## Mus musculus Pou3f1 (POU domain, class 3, transcription factor 1)

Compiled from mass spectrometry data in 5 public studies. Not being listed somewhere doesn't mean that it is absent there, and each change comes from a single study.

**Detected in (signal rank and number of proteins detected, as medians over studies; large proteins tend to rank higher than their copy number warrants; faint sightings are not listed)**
  spinal cord stem cell cultures — #2500 of 7700 (1 study)
  striatum — #4500 of 8800 (1 study)
  primary neurons — #5400 of 9200 (1 study)

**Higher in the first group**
  48 h vs 0 h — mouse embryonic stem cell-derived gastruloids — quantified only in 48 h (n=3)
  LPS (100 ng/ml, 24 h) vs untrained — macrophages differentiated in culture from mouse Hoxb8 progenitors with M-CSF — quantified only in LPS (n=4)
  poly(I:C) (10 µg/ml, 24 h) vs untrained — macrophages differentiated in culture from mouse Hoxb8 progenitors with M-CSF — quantified only in poly(I:C) (n=4)